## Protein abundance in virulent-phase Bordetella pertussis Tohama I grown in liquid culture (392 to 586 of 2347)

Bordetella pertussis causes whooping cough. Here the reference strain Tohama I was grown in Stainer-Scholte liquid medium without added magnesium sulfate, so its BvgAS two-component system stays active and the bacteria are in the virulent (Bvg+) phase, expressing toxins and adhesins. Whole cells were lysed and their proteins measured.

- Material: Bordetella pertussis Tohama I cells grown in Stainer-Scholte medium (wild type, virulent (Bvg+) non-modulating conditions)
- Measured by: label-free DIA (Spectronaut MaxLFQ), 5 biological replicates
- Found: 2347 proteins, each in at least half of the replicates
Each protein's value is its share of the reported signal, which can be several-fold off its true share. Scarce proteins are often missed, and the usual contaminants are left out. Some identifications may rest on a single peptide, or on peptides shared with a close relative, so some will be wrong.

rank	symbol	protein_id	protein_name	abundance (%)
392	BP0048	Q7W0P5	Methionine biosynthesis protein MetW	0.058
393	ffh	Q7W0M3	Signal recognition particle protein	0.058
394	folD1	Q7VZC8	Bifunctional protein FolD 1	0.058
395	ptxD	P0A3R5	Pertussis toxin subunit 4	0.057
396	BP2726	Q7VVE5	Oxidoreductase	0.057
397	BP1194	Q7VYV9	GDP-mannose pyrophosphatase	0.057
398	BP2620	Q7VVM8	Probable membrane efflux protein	0.057
399	hisZ	Q7VWM0	ATP phosphoribosyltransferase regulatory subunit	0.056
400	BP1845	Q7VXD4	Folate-binding protein	0.056
401	BP3543	Q7VTJ3	D-isomer specific 2-hydroxyacid dehydrogenase	0.056
402	prs	Q7VUH1	Ribose-phosphate pyrophosphokinase	0.056
403	ubiX	Q7W020	Flavin prenyltransferase UbiX	0.056
404	trpC	Q7VU67	Indole-3-glycerol phosphate synthase	0.056
405	BP3047	Q7VUN4	Cell division protein ZapA	0.056
406	secA	Q7VUR2	Protein translocase subunit SecA	0.056
407	parB	Q7W0S6	Probable chromosome partitioning protein ParB	0.056
408	BP1727	Q7VXM4	Exported protein	0.056
409	purK	Q7VY36	N5-carboxyaminoimidazole ribonucleotide synthase	0.056
410	fabE	Q7VUS8	Biotin carboxyl carrier protein of acetyl-CoA carboxylase	0.055
411	leuC	Q7VY75	3-isopropylmalate dehydratase large subunit	0.055
412	BP0906	Q7VZJ6	Peptidase	0.055
413	ompQ	Q79GG1	Outer membrane porin protein OmpQ	0.055
414	BP2068	Q7VWW8	Exported protein	0.055
415	glyQ	Q7W0Q6	Glycine--tRNA ligase alpha subunit	0.055
416	gyrB	Q7VSE2	DNA gyrase subunit B	0.054
417	greA	Q79GP1	Transcription elongation factor GreA	0.054
418	BP0937	Q7VZH1	Phage-related protein	0.054
419	iscA	Q7VXG9	Iron-binding protein IscA	0.054
420	BP3277	Q7VU52	enoyl-CoA hydratase	0.054
421	tcfA	Q79GX8	Tracheal colonization factor	0.054
422	BP2815	Q7VV73	Glycosyl hydrolase	0.054
423	catI	Q7W0C4	3-oxoadipate CoA-transferase subunit A	0.054
424	thrB	Q7VZ53	Homoserine kinase	0.054
425	BP2745	Q7VVD1	ABC transport protein, ATP-binding component	0.054
426	wbpO	Q7VXU9	Capsular polysaccharide biosynthesis protein	0.053
427	BP2936	Q7VUX9	Exported protein	0.053
428	BP0596	Q7VS53	TRAP transporter small permease protein	0.053
429	BP3747	Q7VT10	Calcineurin-like phosphoesterase domain-containing protein	0.053
430	BP0169	Q7W0G6	Exported protein	0.053
431	BP1651	Q7VXT4	TetR-family transcriptional regulator	0.053
432	srpH	Q7VX48	serine O-acetyltransferase	0.052
433	corC	Q7VZ89	Magnesium and cobalt efflux protein CorC	0.052
434	rplN	Q7VTC1	Large ribosomal subunit protein uL14	0.052
435	purD	Q7VWE8	Phosphoribosylamine--glycine ligase	0.052
436	tmk	Q7VXD2	Thymidylate kinase	0.052
437	rplE	Q7VTB9	Large ribosomal subunit protein uL5	0.052
438	BP0178	Q7W0F9	Lipoprotein	0.052
439	murD	Q7VUQ1	UDP-N-acetylmuramoylalanine--D-glutamate ligase	0.051
440	murE	Q7VUP9	Multifunctional fusion protein	0.051
441	ileS	Q7VXK3	Isoleucine--tRNA ligase	0.051
442	lpxD	Q7VYC0	UDP-3-O-acylglucosamine N-acyltransferase	0.051
443	tpm	Q7VZM5	Thiopurine S-methyltransferase	0.051
444	smc	Q79GE1	Chromosome partition protein Smc	0.051
445	ilvA	Q7W0I4	L-threonine dehydratase	0.051
446	BP3584	Q7VTF6	RidA family protein	0.05
447	msrP	Q7VSE9	Protein-methionine-sulfoxide reductase catalytic subunit MsrP	0.05
448	trpS	Q7VZ05	Tryptophan--tRNA ligase	0.05
449	BP0683	Q7W018	4,5-dihydroxyphthalate decarboxylase	0.05
450	hldD	Q7VZF5	ADP-L-glycero-D-manno-heptose-6-epimerase	0.05
451	nusA	Q7VYR3	Transcription termination/antitermination protein NusA	0.05
452	BP1320	Q7VYK5	Pyridoxal phosphate homeostasis protein	0.05
453	aceE	Q7VZC5	Pyruvate dehydrogenase E1 component	0.05
454	BP0162	Q7W0H0	Membrane protein	0.049
455	argS	Q7W0K0	Arginine--tRNA ligase	0.049
456	BP2909	Q7VV04	Protease TldD	0.049
457	nrdA	Q7VUU1	Ribonucleoside-diphosphate reductase	0.049
458	bfr	Q7W0G1	Bacterioferritin	0.049
459	rsmH	Q7VUP6	Ribosomal RNA small subunit methyltransferase H	0.049
460	BP3403	Q7VTV0	UTP--glucose-1-phosphate uridylyltransferase	0.049
461	BP2304	Q7VWF3	2-hydroxyacid dehydrogenase	0.049
462	aroC	Q7VY92	Chorismate synthase	0.049
463	def1	Q7W0Q0	Peptide deformylase 1	0.049
464	BP2807	Q7VV79	Thioesterase	0.049
465	BP1512	Q7VY51	CENP-V/GFA domain-containing protein	0.049
466	rpsC	Q7VTC7	Small ribosomal subunit protein uS3	0.048
467	BP1056	Q7VZ76	Membrane protein	0.048
468	hprK	Q7U365	HPr kinase/phosphorylase	0.048
469	BP3483	Q7VTN6	Haloacid dehalogenase-like hydrolase	0.048
470	risA	Q79GE2	Tresponse regulator protein	0.048
471	BP1726	Q7VXM5	MerR-family transcriptional regulator	0.048
472	ihfB	Q7VZF9	Integration host factor subunit beta	0.048
473	BP2308	Q7VWE9	Probable transcriptional regulatory protein BP2308	0.048
474	BP2213	Q7VWK1	GatB/YqeY domain-containing protein	0.048
475	BP2200	Q7VWK9	Membrane protein	0.047
476	gcvT	Q7W0E5	Aminomethyltransferase	0.047
477	BP3066	Q7VUM0	Methylenetetrahydrofolate reductase	0.047
478	rfaE	Q7VZF6	ADP-heptose synthase	0.047
479	putA	Q7VVC8	Bifunctional protein PutA	0.047
480	gshB	Q7VY62	Glutathione synthetase	0.047
481	BP2564	Q7VVS3	Lipoprotein	0.047
482	gcvH	Q7W0E4	Glycine cleavage system H protein	0.047
483	glpK	Q7VSU7	Glycerol kinase	0.047
484	BP0617	Q7VS35	TetR-family transcriptional regulator	0.047
485	BP2344	Q7VWB6	Arsenate reductase	0.047
486	BP2447	Q7VW25	7-methyl-GTP pyrophosphatase	0.047
487	gatA	Q7VSN2	Glutamyl-tRNA(Gln) amidotransferase subunit A	0.047
488	trpA	Q7VTF0	Tryptophan synthase alpha chain	0.047
489	hemF	Q7VWE7	Oxygen-dependent coproporphyrinogen-III oxidase	0.047
490	BP3320	Q7VU20	Cysteine dioxygenase	0.047
491	rsfS	Q7VWE5	Ribosomal silencing factor RsfS	0.047
492	hisB	Q7VSY9	Imidazoleglycerol-phosphate dehydratase	0.047
493	hisC1	Q7VWL5	Histidinol-phosphate aminotransferase 1	0.047
494	lysS	Q7VZ37	Lysine--tRNA ligase	0.047
495	BP3013	Q7VUR3	Glyoxalase-like domain-containing protein	0.047
496	sspB	Q7W084	Stringent starvation protein B	0.047
497	pyrG	Q7VW76	CTP synthase	0.047
498	BP3765	Q7VSZ4	BolA-like protein	0.046
499	trpE	Q7VU64	Anthranilate synthase component 1	0.046
500	topB	Q7VSG5	DNA topoisomerase	0.046
501	hisA	Q7VSY7	1-(5-phosphoribosyl)-5-[(5-phosphoribosylamino)methylideneamino] imidazole-4-carboxamide isomerase	0.046
502	rpsR	Q7VV91	Small ribosomal subunit protein bS18	0.046
503	lep	Q79GN3	Signal peptidase I	0.046
504	BP2963	Q7VUV7	Exported solute binding protein	0.046
505	lexA	Q7VRY0	LexA repressor	0.046
506	BP1613	Q7VXW3	Probable LysR-family transcriptional regulator	0.046
507	BP0301	Q7W061	ABC transporter substrate binding protein	0.045
508	BP1189	Q7VYW4	Lipoprotein	0.045
509	BP0177	Q7W0G0	Lipoprotein	0.045
510	polA	Q7VYQ6	DNA polymerase I	0.045
511	BP2750	Q7VVC7	Lipoprotein	0.045
512	cbpA	Q7VZB0	Curved DNA-binding protein	0.045
513	infA2	Q7VTB0	Translation initiation factor IF-1 2	0.045
514	rpoP	Q7W012	Nitrogen regulatory IIA protein	0.045
515	BP2017	Q7VX09	Haloacid-type dehydrogenase	0.045
516	pgk	Q7VZB8	Phosphoglycerate kinase	0.045
517	BP1894	Q7VXA9	HTH marR-type domain-containing protein	0.045
518	BP3833	Q7VST9	Cell division protein FtsX	0.045
519	BP2387	Q7VW78	DUF1330 domain-containing protein	0.045
520	fhaB	P12255	Filamentous hemagglutinin	0.044
521	cysM	Q7VZF3	Cysteine synthase	0.044
522	pepN	Q7VZM8	Aminopeptidase N	0.044
523	BP2764	Q7VVB4	Biopolymer transport protein	0.044
524	BP2147	Q7VWQ4	Exported protein	0.044
525	map	Q7VYD1	Methionine aminopeptidase	0.044
526	rplY	Q7VUH2	Large ribosomal subunit protein bL25	0.044
527	atpH	Q7VU47	ATP synthase subunit delta	0.044
528	BP1887	Q7VXB3	Exported protein	0.044
529	BP0824	P0A320	Azurin	0.044
530	cyoA	Q7VUY2	Ubiquinol oxidase subunit 2	0.044
531	dut	Q7VVR1	Deoxyuridine 5'-triphosphate nucleotidohydrolase	0.044
532	BP0637	Q7VS19	Zn-ribbon domain-containing OB-fold protein	0.044
533	BP1587	Q7VXY4	YicC family protein	0.044
534	BP2788	Q7VV97	PIN domain-containing protein	0.044
535	accD	Q7VTE9	Acetyl-coenzyme A carboxylase carboxyl transferase subunit beta	0.044
536	BP1204	Q7VYV3	TIM-barrel domain-containing protein	0.044
537	BP3529	P0A3X2	PKHD-type hydroxylase BP3529	0.044
538	BP0502	Q7VSD1	Integrase	0.043
539	BP3758	Q7VSZ9	Intermembrane phospholipid transport system permease protein MlaE	0.043
540	BP0428	Q7VSI9	GntR-family transcriptional regulator	0.043
541	nadE	Q7VVG8	Glutamine-dependent NAD(+) synthetase	0.043
542	nuoC	Q7VZQ3	NADH-quinone oxidoreductase subunit C	0.043
543	prlC	Q7VZC9	oligopeptidase A	0.043
544	BP2454	Q7VW20	Oxidoreductase	0.043
545	tyrA	Q7VZG2	Prephenate dehydrogenase	0.043
546	metG	Q7W0F7	Methionine--tRNA ligase	0.043
547	alaS	Q7VXE1	Alanine--tRNA ligase	0.043
548	lldD	Q7VSE6	L-lactate dehydrogenase	0.043
549	secD	Q7VZ84	Protein translocase subunit SecD	0.043
550	BP1004	Q7VZB5	Phosphate acetyl/butaryl transferase	0.043
551	BP1040	Q7VZ87	PhoH-like protein	0.043
552	trxB	Q7VW04	Thioredoxin reductase	0.043
553	BP0547	Q7VS93	Cytokinin riboside 5'-monophosphate phosphoribohydrolase	0.042
554	nspC	Q7VZY7	Carboxynorspermidine/carboxyspermidine decarboxylase	0.042
555	BP0732	Q7VZY6	Exported protein	0.042
556	BP1561	Q7VY05	Exported protein	0.042
557	BP0190	Q7W0E8	Probable orn/arg/lys decarboxylase	0.042
558	oplaH	Q7VXA8	5-oxoprolinase	0.042
559	minE	Q7VU91	Cell division topological specificity factor	0.042
560	parE	Q7VYP7	DNA topoisomerase 4 subunit B	0.041
561	BP1506	Q7VY56	Exported protein	0.041
562	ftsL	Q7VUP7	Cell division protein FtsL	0.041
563	ugpQ	Q7VXM0	Glycerophosphoryl diester phosphodiesterase	0.041
564	BP2865	Q7VV40	Thioesterase domain-containing protein	0.041
565	BP3659	Q7VT91	Glutathione S-transferase	0.041
566	mscL	Q7W079	Large-conductance mechanosensitive channel	0.041
567	BP1852	Q7VXC7	Glutamine-binding periplasmic protein	0.041
568	BP3394	Q7VTV9	Thioredoxin domain-containing protein	0.041
569	BP1535	Q7VY28	Thiamine-pyrophosphate-requiring enzyme	0.041
570	purC	Q7VY42	Phosphoribosylaminoimidazole-succinocarboxamide synthase	0.041
571	BP3083	Q7VUK3	Regulatory protein	0.041
572	serS	Q7VW08	Serine--tRNA ligase	0.04
573	BP1463	Q7VY91	Lipoprotein	0.04
574	nuoL	Q7VZP4	NADH-ubiquinone oxidoreductase, chain L	0.04
575	BP2532	Q7VVV4	Fumarylacetoacetase-like C-terminal domain-containing protein	0.04
576	glnA	Q7VXX6	Glutamine synthetase	0.04
577	BP2134	Q7VWR4	CENP-V/GFA domain-containing protein	0.04
578	lysA	Q7VT97	Diaminopimelate decarboxylase	0.04
579	pyrD	Q7VTR9	Dihydroorotate dehydrogenase (quinone)	0.04
580	upp	Q7VZ79	Uracil phosphoribosyltransferase	0.04
581	fur	P0A3E3	Ferric uptake regulation protein	0.04
582	gloA	Q7W0Q1	Lactoylglutathione lyase	0.04
583	hisD	Q7VSZ1	Histidinol dehydrogenase	0.04
584	hemB	Q7VTA2	Delta-aminolevulinic acid dehydratase	0.04
585	ftsZ	Q7VUQ8	Cell division protein FtsZ	0.04
586	birA	Q79H42	biotin--[biotin carboxyl-carrier protein] ligase	0.04